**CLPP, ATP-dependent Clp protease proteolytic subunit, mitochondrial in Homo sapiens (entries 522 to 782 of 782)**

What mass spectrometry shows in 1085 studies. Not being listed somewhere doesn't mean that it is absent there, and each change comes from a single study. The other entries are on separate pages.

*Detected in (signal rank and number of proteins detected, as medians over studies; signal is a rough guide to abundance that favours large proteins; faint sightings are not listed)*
- skull — rank 2600 of 5100 (1 study)
- OE19 cells — rank 2000 of 3200 (1 study)
- BT-474 cells — rank 2700 of 5800 (4 studies, 1500 to 3000)
- A549-hACE2 cells — rank 2900 of 6700 (1 study)
- SCC61 cells — rank 2100 of 3300 (1 study)
- urothelial tumor cells — rank 2200 of 3700 (1 study)
- synovial fibroblasts — rank 2800 of 6000 (1 study)
- MOLT-4 cells — rank 2700 of 5600 (2 studies, 2600 to 2800)
- breast — rank 2900 of 6600 (2 studies, 2800 to 3100)
- right atrial appendage — rank 2300 of 3900 (1 study)
- Huh7 cells (Homo sapiens with SARS coronavirus) — rank 2900 of 6500 (1 study)
- A549-hACE2 cells (Homo sapiens with Severe acute respiratory syndrome coronavirus 2) — rank 3000 of 6700 (1 study)
- pancreatic cancer cells — rank 2900 of 6300 (3 studies, 830 to 3100)
- teratoma — rank 2100 of 3400 (1 study)
- iPSC-derived endothelial cells — rank 3000 of 6700 (1 study)
- cardiac fibroblasts — rank 2300 of 3900 (1 study)
- T2 cells — rank 2500 of 4700 (1 study)
- CD8+ T cell clones — rank 2000 of 2800 (1 study)
- naive T cells — rank 2700 of 5400 (1 study)
- urothelial tumoroids — rank 2300 of 3800 (1 study)
- OCI-AML3 cells — rank 2400 of 4300 (3 studies, 1600 to 3000)
- hESC-derived organoids — rank 3100 of 7200 (1 study)
- neurons — rank 2800 of 5800 (1 study)
- renal proximal tubular epithelial cells — rank 3200 of 7500 (1 study)
- ACHN cells — rank 2200 of 3400 (1 study)
- ChiPS4 cells — rank 2300 of 3900 (1 study)
- muscle-tendon tissue — rank 2000 of 3000 (1 study)
- exocrine pancreas parenchyma — rank 2800 of 5900 (1 study)
- A549 cells (Homo sapiens with Severe acute respiratory syndrome coronavirus 2) — rank 2400 of 4100 (4 studies, 1900 to 2800)
- RPE1 cells — rank 2700 of 5100 (2 studies, 1900 to 3500)
- organotypic epidermis — rank 3000 of 6700 (1 study)
- left ventricle — rank 2900 of 6200 (3 studies, 2300 to 3000)
- Caki-2 cells — rank 2100 of 3300 (1 study)
- ARPE-19 cells — rank 3000 of 6600 (2 studies, 1700 to 4400)
- A431/CCKBR cells — rank 2200 of 3500 (1 study)
- embryonic stem cells — rank 3200 of 7200 (5 studies, 1700 to 3700)
- KGN cells — rank 2500 of 4600 (2 studies, 2300 to 2800)
- stem cell-derived cardiomyocyte aggregates — rank 2400 of 4000 (1 study)
- epidermis of skin equivalent — rank 2300 of 3700 (1 study)
- vertebra — rank 2900 of 5700 (1 study)
- high-grade glioma — rank 2600 of 4600 (1 study)
- A549 cells (Homo sapiens with Simian adenovirus Y25 with Severe acute respiratory syndrome coronavirus 2) — rank 3000 of 6400 (1 study)
- renal proximal tubular epithelial cells (Homo sapiens with BK polyomavirus) — rank 3300 of 7500 (1 study)
- iPSC-derived podocytes — rank 2200 of 3400 (1 study)
- mesangial cells — rank 3200 of 6800 (1 study)
- T-ALL cells — rank 3300 of 7500 (1 study)
- NALM-6 cells — rank 3500 of 8100 (1 study)
- SQ20B cells — rank 2200 of 3200 (1 study)
- stem cell-derived cerebral organoids — rank 2900 of 5600 (1 study)
- brain microvascular endothelial cells — rank 2700 of 4900 (5 studies, 2300 to 3400)
- iPSC-derived retinal pigment epithelium — rank 3400 of 7600 (1 study)
- low-density neutrophils — rank 2200 of 3100 (1 study)
- fibroblasts (Homo sapiens with Human betaherpesvirus 5) — rank 3200 of 6900 (1 study)
- UM-UC-3 cells — rank 2800 of 5200 (1 study)
- fibroblasts (Homo sapiens with Murine respirovirus) — rank 3300 of 7300 (1 study)
- double-positive cells — rank 3000 of 5800 (1 study)
- iPSC-derived macrophages — rank 2800 of 5300 (3 studies, 2100 to 3200)
- honeycomb cyst airway — rank 2300 of 3500 (1 study)
- myotubes — rank 2400 of 3700 (2 studies, 1600 to 3200)
- CD34+ hematopoietic stem/progenitor cells — rank 3300 of 7000 (1 study)
- cerebral cortex — rank 2900 of 5500 (2 studies, 2700 to 3200)
- prefrontal cortex — rank 3700 of 8500 (1 study)
- soleus muscle — rank 2700 of 4700 (2 studies, 2500 to 2900)
- LX-2 cells — rank 3400 of 7300 (2 studies, 2400 to 4400)
- HK-2 cells (Homo sapiens with Severe acute respiratory syndrome coronavirus 2) — rank 2700 of 4300 (1 study)
- dental pulp stem cells — rank 2700 of 4400 (1 study)
- nasal epithelium ALI culture — rank 2700 of 4300 (1 study)
- left atrium — rank 3000 of 5300 (1 study)
- nasal epithelium ALI culture (Homo sapiens with Severe acute respiratory syndrome coronavirus 2) — rank 2700 of 4300 (1 study)
- RPTEC/TERT1 cells — rank 2600 of 4000 (1 study)
- SNU-423 cells — rank 3300 of 6600 (1 study)
- induced pluripotent stem cells — rank 3600 of 7800 (13 studies, middle half 3000 to 4200)
- urothelial cells (Homo sapiens with BK polyomavirus) — rank 3600 of 7500 (1 study)
- pancreatic tumor — rank 3800 of 8200 (2 studies, 3400 to 4200)
- gingival fibroblasts (Homo sapiens with Human alphaherpesvirus 1) — rank 3000 of 5200 (1 study)
- right atrium — rank 3000 of 5200 (2 studies, 2900 to 3200)
- iPSC-derived myoblasts — rank 3200 of 5700 (1 study)
- foreskin fibroblasts — rank 3600 of 7200 (1 study)
- sperm — rank 3000 of 5000 (3 studies, 2400 to 3100)
- SET-2 cells — rank 3300 of 5900 (1 study)
- brain — rank 3000 of 5100 (3 studies, 2800 to 3200)
- urothelial cells — rank 3700 of 7500 (1 study)
- synovial membrane — rank 3600 of 7000 (1 study)
- HaCaT cells (Homo sapiens with Human alphaherpesvirus 1) — rank 3300 of 5800 (1 study)
- SaOS-2 cells — rank 3700 of 7000 (1 study)
- pelvis — rank 3200 of 5400 (1 study)
- pluripotent stem cell-derived neurons — rank 2800 of 4100 (1 study)
- placenta barrier model — rank 3700 of 7000 (1 study)
- LM2 cells — rank 3900 of 7400 (1 study)
- H4 cells — rank 3200 of 5100 (1 study)
- CA1 region of hippocampus — rank 3300 of 5300 (1 study)
- HLE-B3 cells — rank 3100 of 4600 (1 study)
- kidney tubules — rank 3200 of 5000 (1 study)
- BJ-5ta cells — rank 3700 of 6400 (1 study)
- ovarian carcinoma — rank 3000 of 4400 (1 study)
- RS4;11 cells — rank 3500 of 5800 (1 study)
- PNT1A cells — rank 3400 of 5300 (1 study)
- Burkitt lymphoma tumor — rank 3200 of 4900 (1 study)
- hippocampus — rank 3300 of 5000 (2 studies, 3100 to 3600)
- urinary bladder — rank 3200 of 4600 (1 study)
- NCI-H1568 cells — rank 4100 of 7200 (1 study)
- pancreatic stroma — rank 3500 of 5300 (1 study)
- mesenchymal stem cells — rank 3800 of 6300 (3 studies, 1400 to 4100)
- iPSC-derived astrocytes (Homo sapiens with JC polyomavirus) — rank 4200 of 7600 (1 study)
- SEM cells — rank 4400 of 8100 (1 study)
- THP-1 macrophages (Homo sapiens with Vaccinia virus) — rank 4200 of 7200 (1 study)
- embryoid bodies — rank 4300 of 7200 (1 study)
- white matter — rank 4200 of 6900 (1 study)
- metastatic pancreatic ductal adenocarcinoma tumor — rank 4300 of 7000 (1 study)
- articular chondrocytes — rank 4400 of 7200 (1 study)

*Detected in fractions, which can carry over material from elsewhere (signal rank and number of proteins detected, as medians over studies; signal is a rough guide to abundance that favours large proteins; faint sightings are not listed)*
- liver, mitochondria — rank 33 of 480 (1 study)
- K562 cells, mitochondria soluble fraction — rank 140 of 2200 (1 study)
- HEK293T cells, mitochondria — rank 210 of 2800 (3 studies, 170 to 380)
- HEK293T cells, gel filtration complex fractions — rank 250 of 1500 (1 study)
- HEK293 cells, polysome fractions 11-20 — rank 310 of 2300 (1 study)
- MDA-MB-231 cells, membranes — rank 470 of 4300 (1 study)
- HD-MB03 cells, nucleus — rank 340 of 2200 (1 study)
- HAP1 cells, mitochondria — rank 380 of 2700 (1 study)
- HCT116 cells, mitochondria — rank 230 of 1000 (1 study)
- umbilical vein endothelial cells, mitochondria — rank 400 of 2900 (1 study)
- myeloma plasma cells, cell surface — rank 340 of 2000 (1 study)
- SH-SY5Y cells, mitochondria — rank 460 of 3000 (1 study)
- HEK293 cells, mitochondria — rank 460 of 2800 (6 studies, 320 to 720)
- HEK293 cells, polysome fractions 9-10 — rank 480 of 2900 (1 study)
- U2OS cells, mitochondrial membranes — rank 560 of 3600 (1 study)
- fibroblasts, mitochondria-enriched membranes — rank 530 of 3100 (1 study)
- K562 cells, mitochondria — rank 540 of 3100 (1 study)
- U2OS cells, mitochondria-enriched membranes — rank 630 of 3900 (1 study)
- U2OS cells, mitochondria — rank 520 of 2100 (1 study)
- MOLM-13 cells, mitochondria — rank 540 of 2100 (1 study)
- HEK293 cells, exported nanoparticle-condensate complexes — rank 610 of 2500 (1 study)
- PC-3 cells, membranes — rank 900 of 4600 (1 study)
- HEK293F cells, microsomes — rank 800 of 3500 (1 study)
- glioblastoma cells, mitochondria-associated membranes — rank 1200 of 7500 (1 study)
- induced pluripotent stem cells, mitochondria-enriched membranes — rank 820 of 3300 (1 study)
- HEK293 cells, nucleoplasm — rank 870 of 3700 (2 studies, 810 to 920)
- LAPC-4 cells, extracellular vesicles — rank 1100 of 5600 (1 study)
- AMO-1 cells, cell surface — rank 860 of 3300 (1 study)
- iPSC-derived motor neurons, synaptosomes — rank 890 of 3300 (1 study)
- 16HBE14o- cells, microvesicles — rank 1000 of 3800 (1 study)
- SHEP21N cells, membranes — rank 950 of 3200 (1 study)
- HCT116 cells, cytoplasm — rank 970 of 3200 (1 study)
- HEK293 cells, soluble fraction — rank 1100 of 4300 (1 study)
- engineered vascular tissue, soluble extract — rank 2200 of 8100 (1 study)

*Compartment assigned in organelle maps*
- mitochondrion — U2OS cells, NCI-H1975 cells, NCI-H2009 cells, Flp-In 293 cells, MRC-5 cells, fibroblasts, HFFF2 cells, liver, HEK293 cells, THP-1 cells, iNeurons, iPSC-CMs, CFBE41o- cells, A549 cells

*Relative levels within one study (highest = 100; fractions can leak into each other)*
- MDA-MB-157 cells 100, HCC1419 cells 92, SUM149PT cells 77, CAL-51 cells 71, down to HCC38 cells 52
- HL-60 cells 100, MV4-11 cells 89, OCI-AML5 cells 82, MOLM-13 cells 67, down to RS4;11 cells 16
- TT cells 100, SU.86.86 cells 67, KYSE-270 cells 60, COR-L24 cells 49
- Jurkat cells 100, HEK293T cells 63, CAL-33 cells 54, SK-N-AS cells 49
- HEK293T cells 100, HCT116 cells 92, RPE1 cells 59, U2OS cells 43
- Hep3B cells 100, SNU-387 cells 88, HuH-1 cells 60, HepG2 cells 52, down to SNU-182 cells 36
- NCI-H1975 cells 100, Jurkat cells 66, K562 cells 63, NCI-H2030 cells 61, down to MCF7 cells 40
- AsPC-1 cells 100, SW1990 cells 71, HPAC cells 48, MIA PaCa-2 cells 42, down to PANC-1 cells 41
- LNCaP cells 100, RKO cells 29, Jurkat cells 28, MCF7 cells 23, down to U2OS cells 5
- Hep3B cells 100, SNU-387 cells 87, HuH-1 cells 61, HepG2 cells 52, down to PH5CH-LTm cells 32
- A2780 cells 100, SK-OV-3 cells 99, KURAMOCHI cells 82, OVSAHO cells 75, down to CaOV3 cells 42
- fractions of neural stem cells: cytosol 100, whole 86, nucleus 29
- NOMO-1 cells 100, K562 cells 85, MOLM-16 cells 49
- fractions of HEK293T cells: whole 100, microsomes 30, REEP5-positive ER membrane vesicles 22
- fractions of HEK293T cells: whole 100, SEC61b-positive ER membrane vesicles 40, microsomes 33
- fractions of MDA-MB-231 cells: motile vesicles 100, blebbisomes 70, large extracellular vesicles 28, small extracellular vesicles 13

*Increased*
- 22Rv1 prostate cancer cells vs benign RWPE-1 cells, both in MEM [human 22Rv1 prostate cancer cells vs human RWPE-1 benign prostate epithelial cells]: 2x (n=3)
- thalidomide-degrader-resistant vs parental [human A1847 ovarian cancer cells]: 1.5x (n=4)
- EBV infection (14 days) vs uninfected [primary B cells isolated from human peripheral blood and cultured]: 1.4x (n=3)
- triple-negative breast tumor vs matched adjacent non-tumor tissue [surgically resected breast tissue from patients with triple-negative breast cancer]: 2.2x (n=9)
- cortical organoids (IDMA medium) vs undifferentiated iPSCs [10-week cortical organoids differentiated from human induced pluripotent stem cells vs human induced pluripotent stem cells (UCLiOO017-A-1 line)]: 2.5x (n=3)
- cortical organoids (BrainPhys medium) vs undifferentiated iPSCs [10-week cortical organoids differentiated from human induced pluripotent stem cells vs human induced pluripotent stem cells (UCLiOO017-A-1 line)]: 2.9x (n=3)
- STM METTL3 inhibitor vs DMSO [cultured human cells]: 1.4x (n=4)
- rosiglitazone vs solvent control [adipocytes differentiated in culture from stromal vascular fraction cells of human subcutaneous adipose tissue]: 2.3x (n=7)
- Barrett's esophagus vs normal esophagus [esophageal biopsies from humans]: 1.8x (n=5)
- neoplastic parenchyma vs histologically healthy acinar parenchyma [microdissected parenchymal regions of pancreas from pancreatic ductal adenocarcinoma patients]: 1.5x (n=9)
- hypoxia (1% O2, 1 week) vs normoxia (21% O2) [human HEK293 wild-type cells]: 1.6x (n=3)
- MG132 vs DMSO in cysteine-free medium [human HEK293T cells]: 1.5x (n=4)
- ATRA (10 µM, 72 h) vs no ATRA, wild type [human HL-60 cells]: 1.6x (n=2)
- narciclasine (24 h) vs DMSO [human HMC3 microglial cells]: 1.9x (n=3)
- Torin2 (24 h) vs DMSO [human HMC3 microglial cells]: 1.8x (n=3)
- PHLDA1 silencing vs control shRNA [human IMR-32 neuroblastoma cells stably transduced with shRNA lentivirus]: 1.8x (n=5)
- Inflachromene (5 days) vs untreated [proliferative early-passage human IMR90 lung fibroblasts]: 1.8x (n=3)
- induced hepatocytes vs iPSCs, both control [induced hepatocytes differentiated from human iPSCs in culture vs human induced pluripotent stem cells]: 1.6x (n=5)
- day 4 vs day 0 of neuronal differentiation [H9 human embryonic stem cells differentiating into induced neurons by NGN2 induction]: 1.3x (n=2)
- day 6 vs day 0 of neuronal differentiation [H9 human embryonic stem cells differentiating into induced neurons by NGN2 induction]: 1.3x (n=2)
- day 8 vs day 0 of neuronal differentiation [H9 human embryonic stem cells differentiating into induced neurons by NGN2 induction]: 1.4x (n=2)
- day 10 vs day 0 of neuronal differentiation [H9 human embryonic stem cells differentiating into induced neurons by NGN2 induction]: 1.4x (n=2)
- day 12 vs day 0 of neuronal differentiation [H9 human embryonic stem cells differentiating into induced neurons by NGN2 induction]: 1.4x (n=2)
- day 7 of neuronal induction vs undifferentiated iPSCs [human iPSC-derived cells carrying doxycycline-inducible NGN2, cultured feeder-free]: 1.7x (n=3)
- day 14 of neuronal induction vs undifferentiated iPSCs [human iPSC-derived cells carrying doxycycline-inducible NGN2, cultured feeder-free]: 1.8x (n=3)
- day 7 of neuronal differentiation vs undifferentiated iPSCs [human KOLF2.1J iPSCs differentiated into neurons in culture]: 1.5x (n=5)
- day 10 of neuronal differentiation vs undifferentiated iPSCs [human KOLF2.1J iPSCs differentiated into neurons in culture]: 2.1x (n=5)
- day 14 of neuronal differentiation vs undifferentiated iPSCs [human KOLF2.1J iPSCs differentiated into neurons in culture]: 2.3x (n=5)
- day 21 of neuronal differentiation vs undifferentiated iPSCs [human KOLF2.1J iPSCs differentiated into neurons in culture]: 2.1x (n=5)
- day 28 of neuronal differentiation vs undifferentiated iPSCs [human KOLF2.1J iPSCs differentiated into neurons in culture]: 2x (n=5)
- day 3 vs day 0 of doxycycline-induced NGN3 differentiation [human NGN3-inducible iPSC-derived neurons (NGN3m line) differentiated in culture]: 1.9x (n=3)
- day 5 vs day 0 of doxycycline-induced NGN3 differentiation [human NGN3-inducible iPSC-derived neurons (NGN3m line) differentiated in culture]: 2.8x (n=3)
- day 7 of differentiation vs day 0 iPSCs [human Ff-I01 iPSCs differentiated into hepatocyte-like cells in 2D culture]: 1.8x (n=3)
- day 11 of differentiation vs day 0 iPSCs [human Ff-I01 iPSCs differentiated into hepatocyte-like cells in 2D culture]: 1.4x (n=3)
- day 13 of differentiation vs day 0 iPSCs [human Ff-I01 iPSCs differentiated into hepatocyte-like cells in 2D culture]: 1.7x (n=3)
- day 17 of differentiation vs day 0 iPSCs [human Ff-I01 iPSCs differentiated into hepatocyte-like cells in 2D culture]: 3.6x (n=2)
- day 21 of differentiation vs day 0 iPSCs [human Ff-I01 iPSCs differentiated into hepatocyte-like cells in 2D culture]: 2.3x (n=3)
- imatinib-resistant ImR vs parental K562, both drug-free [human K562 chronic myeloid leukemia cells and their imatinib-resistant derivative ImR]: 1.8x (n=4)
- LNCaP prostate cancer cells vs benign RWPE-1 cells, both in MEM [human LNCaP prostate cancer cells vs human RWPE-1 benign prostate epithelial cells]: 2.5x (n=3)
- co-culture with neural progenitor cells vs spheroids alone [human MCF-7 breast cancer cells FACS-sorted from 3D spheroids]: 1.3x (n=4)
- E14 (1 µM, 18 h) vs DMSO [human MM.1S multiple myeloma cells]: 2.2x (n=4)
- day 120 vs day 40 in hSYN1::dTomato+ neurons [hSYN1::dTomato-positive cells FACS-sorted from telencephalic organoids grown from human H9 dual reporter stem cells]: 1.4x (n=3)
- day 59 duct-like organoids vs day 13 pancreatic progenitors [pancreatic cells differentiated in vitro from human embryonic stem cell line HUES8]: 1.8x (n=3)
- 5 uM brequinar (24 h) vs DMSO [human PaTu-8988T pancreatic cancer cells]: 1.4x (n=3)
- long-term zinc treatment vs untreated [human PC-3 prostate cancer cells]: 1.5x (n=3)
- 2 days after wounding vs 1 day after wounding [full-thickness skin biopsies from leg wounds of healthy older adults]: 1.7x (n=14)
- 7 days after wounding vs 1 day after wounding [full-thickness skin biopsies from leg wounds of healthy older adults]: 1.5x (n=14)
- early-onset Alzheimer's disease vs age-matched cognitively unimpaired younger controls [post-mortem middle temporal lobe grey matter from human donors]: 1.5x (n=11)
- Semliki Forest virus infection vs mock [human THP-1 cells]: 1.8x (n=4)
- H2O2 (60 min) vs untreated [chromatin fraction of human U2OS cells]: quantified only in H2O2 60 min (n=4)
- TBXT-inhibiting DARPin D4 vs control DARPin E3_5, both with non-targeting sgRNA [human UM-Chor1 chordoma cells expressing Cas9]: 1.6x (n=3)
- TBXT-inhibiting DARPin D4 vs control DARPin E3_5, both with IGFBP3 knockout [human UM-Chor1 chordoma cells expressing Cas9]: 1.6x (n=3)

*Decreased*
- FBL knockdown vs scrambled control, 96 h [cultured human cells]: 1.7x (n=3)
- conversion into adipocyte-like cells vs non-converted fibroblasts [normal human dermal fibroblasts cultured in vitro]: 1.5x (n=6)
- GC7 vs untreated [human DU145 prostate cancer cells]: 1.7x (n=3)
- MLN4924 vs DMSO in complete medium [human HEK293T cells]: 2x (n=4)
- HNF4A DNA-binding domain deletion vs wild type, at day 16 [immature hepatocytes (day 16 of differentiation) derived from human embryonic stem cells]: 1.6x (n=4)
- MYLIP knockdown vs non-targeting control [lysosomes isolated by Lyso-IP from human K562 CRISPRi cells (total lysosomal extract)]: 1.5x (n=3)
- day 34 vs day 22 of differentiation [kidney organoids differentiated from human induced pluripotent stem cells]: 1.6x (n=3)
- TR-57 (150 nM, 48 h) vs DMSO vehicle [human MDA-MB-231 triple-negative breast cancer cells]: 2.1x (n=11)
- day 3 vs day 0 of neuronal induction, 2D culture [human ReNcell neural stem cells differentiated into neurons]: 1.3x (n=2)
- day 8 vs day 0 of neuronal induction, 2D culture [human ReNcell neural stem cells differentiated into neurons]: 1.4x (n=2)
- day 18 vs day 0 of neuronal induction, 2D culture [human ReNcell neural stem cells differentiated into neurons]: 1.3x (n=2)
- hypoxia vs normoxia, both at pH 7.4 [human SW1222 colorectal cancer cells]: 1.7x (n=3)
- TNF plus cycloheximide (24 h) vs before treatment [culture supernatant of human THP-1 cells]: 3.3x (n=4)
- 2% DMSO vs N2B27 medium without DMSO [human naive pluripotent stem cells differentiated in 2D culture toward trophectoderm]: 1.6x

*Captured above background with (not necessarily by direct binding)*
- FLAG-CLPX pull-down vs mitochondria-targeted FLAG-luciferase pull-down [anti-FLAG pull-downs from human FT293 cells expressing FLAG-CLPX vs anti-FLAG pull-downs from human FT293 cells expressing mitochondria-targeted FLAG-luciferase]: quantified only in CLPX bait (n=3)
- FLAG-POLR3B wild type pull-down vs empty FLAG vector, both with riluzole [anti-FLAG pull-downs from human HEK293 cells transfected with FLAG-tagged constructs]: quantified only in WT riluzole (n=3)
- FLAG-POLR3B R103H pull-down vs empty FLAG vector, both with riluzole [anti-FLAG pull-downs from human HEK293 cells transfected with FLAG-tagged constructs]: quantified only in R103H riluzole (n=3)
- GTPBP8-BirA* vs mitochondrial targeting sequence-BirA* control [streptavidin pull-downs of biotinylated proteins from mitochondria of human HEK293 Flp-In T-REx cells expressing BirA* fusions]: 9.1x (n=3)
- GTPBP8 S124A-BirA* vs mitochondrial targeting sequence-BirA* control [streptavidin pull-downs of biotinylated proteins from mitochondria of human HEK293 Flp-In T-REx cells expressing BirA* fusions]: 5.5x (n=3)
- StcE E447D pull-down vs unenriched lysate [StcE E447D mucin pull-downs from human K562 leukemia cell lysate vs human K562 leukemia cell lysate]: 33x (n=3)
- Flag-UBL3 pull-down vs Flag empty vector [anti-FLAG pull-downs from human MDA-MB-231 cells]: quantified only in Flag-UBL3 (n=3)
- Flag-UBL3 pull-down vs Flag-UBL3 C113/114A mutant pull-down [anti-FLAG pull-downs from human MDA-MB-231 cells]: quantified only in Flag-UBL3 (n=3)
- StcE E447D pull-down vs unenriched lysate [StcE E447D mucin pull-downs from human OVCAR-3 ovarian cancer cell lysate vs human OVCAR-3 ovarian cancer cell lysate]: 24x (n=3)

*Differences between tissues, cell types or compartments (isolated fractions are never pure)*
- membrane/organelle fraction vs cytosol, resting cells [Homo sapiens CD4+ T cells]: 3.3x higher (n=3)
- nucleus vs cytoplasm in mock-infected cells [Homo sapiens cultured cells]: 8.2x lower (n=4)
- fibroblasts vs iPSCs [Homo sapiens]: 1.7x higher (n=3)
- foreskin fibroblasts vs H9 embryonic stem cells [Homo sapiens]: 1.4x higher (n=3)
- foreskin fibroblasts vs HS980 embryonic stem cells [Homo sapiens]: 1.3x higher (n=3)
- nuclear fraction vs cytoplasmic fraction [Homo sapiens HEK293F cells]: quantified only in cytoplasm input (n=4)
- microsomes vs cell lysate [human HEK293T cells expressing cleavable epitope-tagged REEP5]: 3.4x lower (n=3)
- microsomes vs cell lysate [human HEK293T cells expressing cleavable epitope-tagged SEC61b]: 3.1x lower (n=3)
- hepatic stellate cells vs hepatocytes [Homo sapiens]: 2.4x lower (n=3)
- Huh-7 Lunet hepatoma cells vs HEK293 cells [Homo sapiens]: 2.1x lower (n=4)
- hiPS cells vs HEK293 cells, both carrying inducible KRAB-dCas9 [Homo sapiens]: 3.6x lower (n=3)
- neurites vs somata, wild-type ZNF804A [Homo sapiens iPSC-derived cortical neurons]: 1.7x lower (n=5)
- 30,000 g pellet vs 10,000 g pellet [extracellular vesicles from conditioned medium of human Jurkat cells]: 9.8x lower (n=3)
- 100,000 g pellet vs 10,000 g pellet [extracellular vesicles from conditioned medium of human Jurkat cells]: 25x lower (n=3)
- KURAMOCHI vs CAOV3 cells [Homo sapiens]: 1.9x higher (n=6)
- liver sinusoidal endothelial cells vs hepatocytes [Homo sapiens]: 2.5x lower (n=3)
- MoVes vs small EVs [extracellular vesicles from human MDA-MB-231 breast cancer cells]: 7.5x higher (n=3)
- nucleus vs whole cell input [human neural stem cells]: 3x lower (n=4)
- nucleus vs cytosol [human neural stem cells]: 3.4x lower (n=4)
- hSYN1::dTomato+ neurons vs SOX2::EGFP+ progenitors at day 60 [Homo sapiens]: 1.6x higher (n=3)
- hSYN1::dTomato+ neurons vs SOX2::EGFP+ progenitors at day 90 [Homo sapiens]: 1.6x higher (n=3)
- hSYN1::dTomato+ neurons vs SOX2::EGFP+ progenitors at day 120 [Homo sapiens]: 1.5x higher (n=3)
- PC3 vs 22RV1 cells, both vehicle controls in full medium [Homo sapiens]: 2.7x lower (n=2)
- RKO cells vs iPSCs [Homo sapiens]: 2.7x higher (n=3)
- type 2 vs type 1 fibres, before training [Homo sapiens]: 5.2x higher (n=5)